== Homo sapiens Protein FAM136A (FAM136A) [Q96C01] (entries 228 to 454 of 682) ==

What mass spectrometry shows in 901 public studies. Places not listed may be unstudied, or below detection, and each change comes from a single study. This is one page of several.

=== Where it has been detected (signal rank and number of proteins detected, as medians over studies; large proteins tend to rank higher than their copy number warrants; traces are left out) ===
* pancreas [rank 2100 of 6400 (3 studies, 1900 to 4300)]
* U937 cells [rank 1900 of 5400 (6 studies, 1100 to 2400)]
* NCI-H23 cells [rank 2100 of 6100 (2 studies, 1300 to 2900)]
* double-positive cells [rank 2000 of 5800 (1 study)]
* kidney tubules [rank 1900 of 5000 (1 study)]
* skeletal muscle fibers [rank 1300 of 2300 (2 studies, 1100 to 1500)]
* blood outgrowth endothelial cells [rank 2500 of 8300 (1 study)]
* JJN-3 cells [rank 2500 of 8400 (1 study)]
* pancreatic duct-like organoids [rank 1900 of 5200 (2 studies, 960 to 2900)]
* SD-1 cells [rank 2000 of 5700 (1 study)]
* SF188 cells [rank 1400 of 2800 (1 study)]
* SKM-1 cells [rank 2100 of 6000 (1 study)]
* peripheral blood leukemia cells [rank 2000 of 5600 (3 studies, 2000 to 2100)]
* CD4+ T cells [rank 2400 of 7700 (2 studies, 1100 to 3700)]
* peripheral blood AML blasts [rank 2000 of 5500 (1 study)]
* HPAF-II cells [rank 1400 of 2700 (3 studies, 1100 to 1800)]
* Mono-Mac-6 cells [rank 2100 of 6000 (1 study)]
* EA.hy926 cells [rank 2400 of 7900 (2 studies, 2300 to 2600)]
* NCI-H1650 cells [rank 1600 of 3300 (1 study)]
* liver endothelial cells [rank 2500 of 8400 (1 study)]
* SH-SY5Y cells [rank 2400 of 7500 (11 studies, middle half 2100 to 2700)]
* pancreatic β-like cell spheroids [rank 1300 of 2400 (1 study)]
* cervical squamous cell carcinoma cells [rank 2200 of 6300 (1 study)]
* Caki-1 cells [rank 1600 of 3400 (1 study)]
* acute myeloid leukemia cells [rank 1800 of 4300 (1 study)]
* A375R cells [rank 2100 of 5600 (1 study)]
* OCI-AML5 cells [rank 2100 of 5900 (1 study)]
* MV4-11 cells [rank 2200 of 6300 (6 studies, 820 to 3100)]
* neural stem cell spheroids [rank 1400 of 2600 (1 study)]
* HepaRG cells [rank 1400 of 2400 (1 study)]
* HEK293A cells [rank 1900 of 4400 (1 study)]
* HCT116 cells [rank 2000 of 5300 (31 studies, middle half 1700 to 2500)]
* MCF10A cells [rank 2300 of 6800 (6 studies, 880 to 4300)]
* Calu-3 cells [rank 2400 of 7400 (2 studies, 1900 to 3000)]
* HCC1937 cells [rank 1800 of 4100 (1 study)]
* kidney endothelial cells [rank 2600 of 8500 (1 study)]
* ARPE-19 cells [rank 2300 of 6600 (2 studies, 2200 to 2400)]
* CuFi-5 cells [rank 1700 of 3700 (1 study)]
* H4 neuroglioma cells [rank 1700 of 3500 (1 study)]
* monocyte-derived mature dendritic cells [rank 1800 of 3900 (1 study)]
* epithelial cells [rank 1500 of 2900 (1 study)]
* neurons [rank 2200 of 5800 (1 study)]
* Burkitt lymphoma tumor [rank 2000 of 4900 (1 study)]
* H1792 cells [rank 1600 of 2900 (1 study)]
* HSB-2 cells [rank 1700 of 3300 (1 study)]
* GP2d cells [rank 2300 of 6200 (1 study)]
* C1R cells [rank 1400 of 2200 (1 study)]
* cardiac endothelial cells [rank 2700 of 8400 (1 study)]
* LNCaP-abl cells [rank 1300 of 1900 (1 study)]
* ascending colon [rank 1400 of 2300 (1 study)]
* KG-1a cells [rank 2300 of 6000 (1 study)]
* iPSC-derived neural cells [rank 2700 of 8300 (1 study)]
* PEER cells [rank 1700 of 3400 (1 study)]
* cerebral cortex [rank 2200 of 5600 (3 studies, 2100 to 4000)]
* mature monocyte-derived dendritic cells [rank 1800 of 3800 (1 study)]
* amniotic fluid cells [rank 1500 of 2700 (1 study)]
* UM-UC-3 cells [rank 2100 of 5200 (1 study)]
* DAOY cells [rank 2300 of 5900 (2 studies, 1300 to 3200)]
* frontal cortex [rank 2200 of 5500 (2 studies, 1900 to 2500)]
* umbilical cord blood [rank 1400 of 2200 (1 study)]
* PC-3 cells [rank 2500 of 6900 (7 studies, 1200 to 4400)]
* Caco-2 cells [rank 2100 of 4900 (6 studies, 1100 to 2700)]
* MelJuSo cells [rank 2400 of 6700 (1 study)]
* RPTEC/TERT1 cells [rank 1700 of 3300 (2 studies, 1600 to 1800)]
* colorectal adenoma [rank 2200 of 5200 (2 studies, 1100 to 3200)]
* dermal fibroblasts [rank 2300 of 5900 (3 studies, 1600 to 4100)]
* HepAD38 cells [rank 2000 of 4400 (1 study)]
* endothelial colony forming cells [rank 2800 of 8300 (1 study)]
* kidney [rank 1500 of 2500 (2 studies, 1100 to 1900)]
* P12-ICHIKAWA cells [rank 1700 of 3300 (1 study)]
* iPSC-derived dopaminergic neurons [rank 2800 of 8800 (1 study)]
* A2780 cells [rank 2600 of 7300 (3 studies, 1400 to 3300)]
* HPAC cells [rank 1900 of 4100 (2 studies, 860 to 3000)]
* RPE1 cells [rank 2100 of 4600 (3 studies, 1500 to 2600)]
* nasal mucosa [rank 1900 of 4000 (1 study)]
* fibroblasts [rank 2500 of 6800 (5 studies, 1300 to 4400)]
* MKL-1 cells (Homo sapiens with Merkel cell polyomavirus) [rank 1900 of 3900 (1 study)]
* heart [rank 2000 of 4200 (3 studies, 1700 to 2400)]
* AC16 cells [rank 2500 of 6500 (2 studies, 2300 to 2600)]
* hepatocytes [rank 1800 of 3500 (5 studies, 1700 to 2200)]
* HPB-ALL cells [rank 1800 of 3200 (1 study)]
* iPSC-derived macrophages [rank 2200 of 5300 (3 studies, 2000 to 3300)]
* myocardium [rank 1600 of 2800 (1 study)]
* MUTZ-3 cells [rank 2000 of 4200 (1 study)]
* ALL-SIL cells [rank 1800 of 3300 (1 study)]
* sensorimotor cortex [rank 1800 of 3200 (1 study)]
* lung [rank 2600 of 7300 (4 studies, 2100 to 3100)]
* WaGa cells (Homo sapiens with Merkel cell polyomavirus) [rank 2000 of 4000 (1 study)]
* iPSC-derived retinal pigment epithelium [rank 2700 of 7600 (1 study)]
* PL-21 cells [rank 2400 of 5700 (1 study)]
* T47D cells [rank 2400 of 5900 (3 studies, 1400 to 4700)]
* LS174T cells [rank 2200 of 4700 (2 studies, 1300 to 3000)]
* UT-7 cells [rank 2400 of 5900 (1 study)]
* fibroblasts (Homo sapiens with human cytomegalovirus) [rank 2600 of 6600 (1 study)]
* placental villi (Homo sapiens with Zika virus) [rank 1800 of 3200 (1 study)]
* Panc 10.05 cells [rank 2300 of 5500 (1 study)]
* OE33 cells [rank 2100 of 4600 (2 studies, 2100 to 2200)]
* THP-1 macrophages [rank 2400 of 5500 (5 studies, 570 to 3800)]
* left ventricle [rank 2300 of 5000 (5 studies, 1400 to 4100)]
* KBM-7 cells [rank 2800 of 7500 (1 study)]
* medulloblastoma [rank 2800 of 7700 (2 studies, 2300 to 3200)]
* CHME3 cells [rank 2000 of 3800 (1 study)]
* Hs 766T cells [rank 1600 of 2400 (2 studies, 1200 to 1900)]
* MRC-5 cells [rank 1900 of 3500 (1 study)]
* T24 cells [rank 2800 of 7700 (2 studies, 2500 to 3200)]
* AsPC-1 cells [rank 2200 of 4600 (2 studies, 1700 to 2600)]
* glioma stem cells [rank 3000 of 8500 (2 studies, 2900 to 3100)]
* induced neurons [rank 2700 of 7000 (4 studies, 1700 to 4400)]
* coronary artery endothelial cells [rank 2200 of 4800 (2 studies, 2000 to 2400)]
* Capan-2 cells [rank 1600 of 2400 (3 studies, 1000 to 2100)]
* CD34+ bone marrow cells [rank 2100 of 4100 (1 study)]
* A375 cells [rank 2500 of 6000 (10 studies, middle half 2000 to 3100)]
* mesenchymal stem cells [rank 2700 of 6900 (2 studies, 2600 to 2800)]
* EOL-1 cells [rank 2500 of 5900 (1 study)]
* colorectal tumor [rank 2600 of 6100 (3 studies, 2500 to 3500)]
* A673 cells [rank 2600 of 6300 (1 study)]
* U251 cells [rank 2700 of 6600 (2 studies, 2100 to 3300)]
* ECRF24 cells [rank 1900 of 3300 (1 study)]
* VCaP cells [rank 2600 of 6300 (2 studies, 2200 to 3000)]
* WM-266-4 cells [rank 1600 of 2500 (1 study)]
* BT-549 cells [rank 2800 of 7000 (3 studies, 1100 to 3900)]
* OCI-AML2 cells [rank 2400 of 5200 (2 studies, 2000 to 2800)]
* HUVEC-CS cells [rank 2600 of 5900 (1 study)]
* MEG-01 cells [rank 2900 of 7300 (2 studies, 2400 to 3300)]
* monocyte-derived mature dendritic cells (Homo sapiens with Human alphaherpesvirus 1) [rank 2100 of 3900 (1 study)]
* GSC456 glioblastoma stem cells [rank 2800 of 7000 (1 study)]
* breast tumor [rank 2300 of 4600 (3 studies, 1800 to 3700)]
* Calu-3 cells (Homo sapiens with Severe acute respiratory syndrome coronavirus 2) [rank 2900 of 7400 (3 studies, 2300 to 3900)]
* SK-MEL-147 cells [rank 3000 of 8000 (1 study)]
* OPM-2 cells [rank 3000 of 8100 (1 study)]
* pheochromocytoma cells [rank 2000 of 3600 (1 study)]
* BLM cells [rank 3000 of 7700 (1 study)]
* RS4;11 cells [rank 2600 of 5800 (1 study)]
* MOLM-13 cells [rank 2600 of 5800 (3 studies, 2400 to 3400)]
* lung adenocarcinoma cells [rank 2900 of 7100 (2 studies, 430 to 5300)]
* Ewing sarcoma cells [rank 2900 of 7300 (1 study)]
* pancreatic neuroendocrine neoplasm [rank 2800 of 7000 (1 study)]
* OECM-1 cells [rank 2800 of 6700 (1 study)]
* THP-1 cells [rank 2700 of 6000 (11 studies, middle half 2000 to 3300)]
* iPS cells [rank 2200 of 4300 (3 studies, 2200 to 2500)]
* NALM-6 cells [rank 3100 of 8100 (1 study)]
* kidney tubular epithelial cells [rank 3300 of 9200 (1 study)]
* ML-2 cells [rank 2600 of 5800 (1 study)]
* SK-N-BE(2) cells (Homo sapiens with Human alphaherpesvirus 3) [rank 2600 of 5600 (1 study)]
* H4 cells [rank 2500 of 5100 (1 study)]
* NT2-D1 cells [rank 2400 of 5000 (1 study)]
* LPS141 cells [rank 2800 of 6600 (1 study)]
* pancreatic tumor [rank 3100 of 8200 (2 studies, 1600 to 4700)]
* pancreatic cancer cells [rank 2700 of 6300 (3 studies, 2300 to 3700)]
* mature monocyte-derived dendritic cells (Homo sapiens with human herpesvirus 1) [rank 2100 of 3800 (1 study)]
* skin fibroblasts [rank 2500 of 5000 (4 studies, 1300 to 3800)]
* AML blasts [rank 2500 of 5000 (1 study)]
* keratinocytes [rank 2300 of 4200 (3 studies, 2100 to 2900)]
* placental villi [rank 2000 of 3200 (1 study)]
* LM3 cells [rank 2500 of 5300 (1 study)]
* Ewing sarcoma xenograft tumors (Homo sapiens with Mus musculus) [rank 2600 of 5600 (1 study)]
* 22Rv1 cells [rank 2500 of 5100 (8 studies, middle half 1700 to 3000)]
* THP-1 cells (Homo sapiens with Mycobacterium marinum) [rank 1900 of 3100 (1 study)]
* LS180 cells [rank 3600 of 11000 (1 study)]
* synovial fibroblasts [rank 2200 of 4100 (2 studies, 1200 to 3300)]
* A549 cells (Homo sapiens with Influenza B virus) [rank 2600 of 5300 (1 study)]
* granulosa cells [rank 2700 of 5700 (1 study)]
* hippocampus [rank 2400 of 4700 (2 studies, 1600 to 3200)]
* colon cancer cells [rank 2800 of 6100 (1 study)]
* KARPAS-45 cells [rank 2000 of 3400 (1 study)]
* colon [rank 2400 of 4600 (4 studies, 1700 to 2900)]
* middle temporal gyrus [rank 2000 of 3200 (1 study)]
* ChiPS4 cells [rank 2200 of 3900 (1 study)]
* foreskin fibroblasts [rank 3000 of 7200 (1 study)]
* SKOV3-IP1 cells [rank 2900 of 6300 (1 study)]
* lentoid bodies [rank 3400 of 8700 (1 study)]
* cerebellum [rank 2200 of 3800 (1 study)]
* iPSC-derived cardiac cells [rank 3000 of 6800 (1 study)]
* jejunal mucosa [rank 2900 of 6400 (1 study)]
* mesangial cells [rank 3000 of 6800 (1 study)]
* SCC-25 cells [rank 2100 of 3300 (1 study)]
* cerebral organoids [rank 2800 of 6100 (7 studies, 1900 to 4700)]
* primary hepatocytes [rank 2700 of 5400 (2 studies, 2400 to 2900)]
* brainstem organoids [rank 2000 of 3000 (1 study)]
* NCI-H1975 cells [rank 3200 of 7900 (1 study)]
* LGG275 astrocytoma cells [rank 2700 of 5300 (1 study)]
* MEL202 R625G-DEG cells [rank 3300 of 7900 (1 study)]
* LX-2 cells [rank 3100 of 7300 (2 studies, 2900 to 3400)]
* activated CD4+ T cells [rank 2200 of 3400 (1 study)]
* prostate tumor orthograft (Homo sapiens with Mus musculus) [rank 2000 of 3000 (1 study)]
* HFFF-TERT fibroblasts [rank 3100 of 6900 (2 studies, 2900 to 3200)]
* SET-2 cells [rank 2800 of 5900 (1 study)]
* umbilical vein endothelial cells [rank 2800 of 5600 (4 studies, 1700 to 3600)]
* aortic smooth muscle cells [rank 2700 of 5300 (1 study)]
* OCI-AML3 cells [rank 2400 of 4300 (3 studies, 1900 to 2500)]
* SK-MEL-28 cells [rank 3100 of 7000 (2 studies, 910 to 5300)]
* HFFF-TERT fibroblasts (Homo sapiens with human cytomegalovirus) [rank 3200 of 7300 (1 study)]
* thymus [rank 2100 of 3100 (1 study)]
* hepatocyte spheroids [rank 2300 of 3700 (1 study)]
* fibroblasts (Homo sapiens with Murine respirovirus) [rank 3200 of 7300 (1 study)]
* cultured cancer cells [rank 3400 of 8300 (1 study)]
* kidney cortex [rank 3000 of 6200 (1 study)]
* HFFF-TERT fibroblasts (Homo sapiens with Vaccinia virus) [rank 3200 of 6900 (2 studies, 3000 to 3300)]
* LS1034 cells [rank 3400 of 7900 (1 study)]
* breast [rank 3100 of 6600 (2 studies, 2600 to 3600)]
* bone marrow mesenchymal stromal cells [rank 2700 of 4800 (2 studies, 2200 to 3100)]
* liver [rank 2700 of 5100 (11 studies, middle half 2600 to 2900)]
* SK-N-BE(2)-C cells [rank 2600 of 4700 (1 study)]
* stem cell-derived cardiomyocyte aggregates [rank 2400 of 4000 (1 study)]
* NB1 cells [rank 3500 of 8300 (2 studies, 3100 to 3900)]
* exocrine pancreas [rank 2900 of 5800 (2 studies, 2800 to 3100)]
* honeycomb cyst airway [rank 2300 of 3500 (1 study)]
* Huh7 cells (Homo sapiens with SARS coronavirus) [rank 3100 of 6500 (1 study)]
* SK-N-SH cells (Homo sapiens with West Nile virus) [rank 2200 of 3200 (1 study)]
* hTERT RPE-1 cells [rank 3400 of 7800 (2 studies, 2600 to 4200)]
* Purkinje cells [rank 2300 of 3400 (1 study)]
* pancreatic islets [rank 3000 of 5800 (2 studies, 1900 to 4000)]
* GAMG cells [rank 3300 of 7400 (1 study)]
* jejunal enterocytes [rank 3100 of 6200 (1 study)]
* cardiac microtissue [rank 2300 of 3300 (1 study)]
* HFFF-TERT fibroblasts (Homo sapiens with Human betaherpesvirus 5) [rank 3300 of 7000 (2 studies, 2600 to 4000)]
* liver spheroids [rank 3000 of 5900 (1 study)]
* 451Lu cells [rank 2500 of 4000 (1 study)]
* patient-derived glioblastoma cells [rank 2500 of 4100 (1 study)]
* H441 cells [rank 3500 of 7600 (3 studies, 960 to 4600)]
* Caki-2 cells [rank 2300 of 3300 (1 study)]
* SK-N-SH cells [rank 2300 of 3300 (1 study)]
* rectal cancer [rank 2500 of 4000 (1 study)]
* retinal pigment epithelium [rank 3400 of 7100 (1 study)]
* testis [rank 3000 of 5700 (1 study)]
* monocyte-derived mature dendritic cells (Homo sapiens with Human alphaherpesvirus 2) [rank 2500 of 3900 (1 study)]
* enteroids [rank 3200 of 6300 (1 study)]